Title: Saccharomyces cerevisiae P1 colonies lacking PSR1 and PSR2 compared with the parental strain (rows 1–125 of 250)

Psr1 and Psr2 are related plasma-membrane phosphatases that bind Whi2, and the complex promotes the Msn2/Msn4-driven general stress response. Colonies of the P1 strain and of a PSR1 PSR2 double deletion made in it were grown for four days on glycerol–ethanol agar, and whole-colony proteins were compared.

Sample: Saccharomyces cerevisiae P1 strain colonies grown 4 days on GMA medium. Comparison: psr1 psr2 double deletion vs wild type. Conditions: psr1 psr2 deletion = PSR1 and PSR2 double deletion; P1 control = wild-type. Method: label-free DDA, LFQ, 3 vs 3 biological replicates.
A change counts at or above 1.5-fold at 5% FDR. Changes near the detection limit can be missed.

Of 2399 proteins compared, 134 were higher and 116 lower in “psr1 psr2 deletion” than in “P1 control”.

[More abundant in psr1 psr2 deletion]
Gene name	Protein	Factor	Replicates agreeing
ADH6	NADP-dependent alcohol dehydrogenase 6	3x	3/3
POX1	Acyl-coenzyme A oxidase	2.6x	3/3
ALY2	Arrestin-related trafficking adapter 3	2.6x	3/3
SFM1	Protein arginine N-methyltransferase SFM1	2.4x	3/3
REE1	Regulation of enolase protein 1	2.3x	3/3
NNT1	Protein N-terminal and lysine N-methyltransferase EFM7	2.2x	3/3
SLK19	Kinetochore protein SLK19	2.2x	3/3
GRE2	NADPH-dependent methylglyoxal reductase GRE2	2.1x	3/3
TAH1	TPR repeat-containing protein associated with Hsp90	2.1x	3/3
ASF1	Histone chaperone ASF1	2.1x	3/3
SCS7	Ceramide very long chain fatty acid hydroxylase SCS7	2.1x	3/3
SFP1	Transcription factor SFP1	2.1x	3/3
YPL225W	Protein PBDC1 homolog	2.1x	3/3
IDI1	Isopentenyl-diphosphate delta-isomerase	2x	3/3
SNZ1	Pyridoxal 5'-phosphate synthase subunit SNZ1	2x	3/3
HCH1	Hsp90 co-chaperone HCH1	2x	3/3
GPP1	Glycerol-1-phosphate phosphohydrolase 1	2x	3/3
PDC2	Protein PDC2	2x	3/3
FSH1	Family of serine hydrolases 1	2x	3/3
THP2	THO complex subunit THP2	2x	3/3
FCY1	Cytosine deaminase	1.9x	3/3
TIM12	Mitochondrial import inner membrane translocase subunit TIM12	1.9x	3/3
LIA1	Deoxyhypusine hydroxylase	1.9x	3/3
ADH2	Alcohol dehydrogenase 2	1.9x	3/3
PCC1	EKC/KEOPS complex subunit PCC1	1.9x	3/3
RIB3	3,4-dihydroxy-2-butanone 4-phosphate synthase	1.9x	3/3
YLR118C	Acyl-protein thioesterase 1	1.9x	3/3
TRP1	N-(5'-phosphoribosyl)anthranilate isomerase	1.9x	3/3
GRX8	Glutaredoxin-8	1.9x	3/3
YLR179C	Uncharacterized protein YLR179C	1.9x	3/3
TIF6	Eukaryotic translation initiation factor 6	1.9x	3/3
HNT1	Adenosine 5'-monophosphoramidase HNT1	1.9x	3/3
ALD5	Aldehyde dehydrogenase 5, mitochondrial	1.9x	3/3
HIS6	1-(5-phosphoribosyl)-5-[(5-phosphoribosylamino)methylideneamino] imidazole-4-carboxamide isomerase	1.9x	3/3
YCR090C	UPF0587 protein YCR090C	1.8x	3/3
MOG1	Nuclear import protein MOG1	1.8x	3/3
INO1	Inositol-3-phosphate synthase	1.8x	3/3
NNF1	Kinetochore-associated protein NNF1	1.8x	3/3
ATG38	PtdIns3K complex I subunit atg38	1.8x	3/3
URA4	Dihydroorotase	1.8x	3/3
YKL069W	Free methionine-R-sulfoxide reductase	1.8x	3/3
GRX4	Monothiol glutaredoxin-4	1.8x	3/3
HRI1	Protein HRI1	1.8x	3/3
PDC5	Pyruvate decarboxylase isozyme 2	1.8x	3/3
GUK1	Guanylate kinase	1.8x	3/3
ENT1	Epsin-1	1.8x	3/3
NAS6	Probable 26S proteasome regulatory subunit p28	1.8x	3/3
SPC24	Kinetochore protein SPC24	1.8x	3/3
LEU1	3-isopropylmalate dehydratase	1.8x	3/3
SDH6	Succinate dehydrogenase assembly factor 1, mitochondrial	1.8x	3/3
NOC3	Nucleolar complex-associated protein 3	1.8x	3/3
KCS1	Inositol hexakisphosphate kinase 1	1.8x	3/3
SAM4	Homocysteine S-methyltransferase 2	1.8x	3/3
CTA1	Peroxisomal catalase A	1.8x	3/3
ADO1	Adenosine kinase	1.8x	3/3
YOS9	Protein OS-9 homolog	1.7x	3/3
YML079W	Uncharacterized protein YML079W	1.7x	3/3
RPB8	DNA-directed RNA polymerases I, II, and III subunit RPABC3	1.7x	3/3
AIM29	Altered inheritance rate of mitochondria protein 29	1.7x	3/3
YNL134C	Uncharacterized protein YNL134C	1.7x	3/3
DPH2	2-(3-amino-3-carboxypropyl)histidine synthase subunit 2	1.7x	3/3

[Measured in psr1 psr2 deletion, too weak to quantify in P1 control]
Gene	Description	Replicates detected
RDS2	Regulator of drug sensitivity 2	3/3

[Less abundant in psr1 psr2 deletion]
Gene	Protein name	Factor	Replicates agreeing
CPR2	Peptidyl-prolyl cis-trans isomerase B	7.7x	3/3
PST1	Cell wall mannoprotein PST1	3.8x	3/3
PMA2	Plasma membrane ATPase 2	3.4x	3/3
YDL218W	Uncharacterized membrane protein YDL218W	3.3x	3/3
TKL2	Transketolase 2	3.2x	3/3
ECM38	Glutathione hydrolase proenzyme	3x	3/3
SAG1	Alpha-agglutinin	2.9x	3/3
YGP1	Protein YGP1	2.9x	3/3
SSA4	Heat shock protein SSA4	2.9x	3/3
GND2	6-phosphogluconate dehydrogenase, decarboxylating 2	2.7x	3/3
RPS30B/RPS30A	Small ribosomal subunit protein eS30B	2.6x	3/3
PLB3	Lysophospholipase 3	2.5x	3/3
FMP16	Protein FMP16, mitochondrial	2.5x	3/3
SEM1	26S proteasome complex subunit SEM1	2.5x	3/3
STF2	ATPase-stabilizing factor 15 kDa protein	2.5x	3/3
ALD3	Aldehyde dehydrogenase [NAD(P)+] 2	2.4x	3/3
TDH1	Glyceraldehyde-3-phosphate dehydrogenase 1	2.4x	3/3
GPH1	Glycogen phosphorylase	2.3x	3/3
YKL065W-A	Uncharacterized protein YKL065W-A	2.3x	3/3
UFD4	Ubiquitin fusion degradation protein 4	2.3x	3/3
GRE1	Protein GRE1	2.3x	3/3
CTS1	Endochitinase	2.2x	3/3
CTT1	Catalase T	2.2x	3/3
GAD1	Glutamate decarboxylase	2.2x	3/3
MBR1	Mitochondrial biogenesis regulation protein 1	2.2x	3/3
YJR096W	Uncharacterized oxidoreductase YJR096W	2.1x	3/3
GCY1	Glycerol 2-dehydrogenase (NADP(+))	2.1x	3/3
THI5	4-amino-5-hydroxymethyl-2-methylpyrimidine phosphate synthase THI5	2.1x	3/3
MSC1	Meiotic sister chromatid recombination protein 1	2.1x	3/3
LEE1	Zinc finger protein LEE1	2.1x	3/3
EXG1	Glucan 1,3-beta-glucosidase I/II	2.1x	3/3
SCW11	Probable family 17 glucosidase SCW11	2.1x	3/3
DDR48	Stress protein DDR48	2x	3/3
YMR090W	UPF0659 protein YMR090W	2x	3/3
SPS100	Sporulation-specific wall maturation protein	2x	3/3
HXK1	Hexokinase-1	2x	3/3
SSE2	Heat shock protein homolog SSE2	2x	3/3
YDL124W	NADPH-dependent alpha-keto amide reductase	2x	3/3
HSP12	12 kDa heat shock protein	1.9x	3/3
PGM2	Phosphoglucomutase 2	1.9x	3/3
ATH1	Periplasmic acid trehalase ATH1	1.9x	3/3
SBH2	Protein transport protein SBH2	1.9x	3/3
GRE3	NADPH-dependent aldose reductase GRE3	1.9x	3/3
YMR196W	Uncharacterized protein YMR196W	1.9x	3/3
RBK1	Ribokinase	1.8x	3/3
CUP1-2/CUP1-1	Copper metallothionein 1-2	1.8x	3/3
RTN2	Reticulon-like protein 2	1.8x	3/3
HSP26	Heat shock protein 26	1.8x	3/3
RPP1A	Large ribosomal subunit protein P1A	1.8x	3/3
TPS1	Alpha,alpha-trehalose-phosphate synthase [UDP-forming] 56 kDa subunit	1.8x	3/3
SIP18	Protein SIP18	1.8x	3/3
GSY2	Glycogen [starch] synthase isoform 2	1.8x	3/3
GLN1	Glutamine synthetase	1.7x	3/3
GPD1	Glycerol-3-phosphate dehydrogenase [NAD(+)] 1	1.7x	3/3
HSP78	Heat shock protein 78, mitochondrial	1.7x	3/3
RPS15	Small ribosomal subunit protein uS19	1.7x	3/3
DCS2	Inactive diphosphatase DCS2	1.7x	3/3
TPS2	Trehalose-phosphatase	1.7x	3/3
GDH3	NADP-specific glutamate dehydrogenase 2	1.7x	3/3
GDB1	Glycogen debranching enzyme	1.7x	3/3
AAC1	ADP,ATP carrier protein 1	1.7x	3/3

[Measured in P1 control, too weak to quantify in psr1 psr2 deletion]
Gene	Name	Replicates detected
MSB2	Signaling mucin MSB2	3/3
GLE1	mRNA export factor GLE1	3/3

The proteins reduced in the double mutant include many general stress-response products, such as CTT1, SSA4, HSP78, GPH1, GRE1 and TKL2. CPR2 drops most steeply, by 7.7-fold. ADH6, POX1 and ALY2 are among the most increased.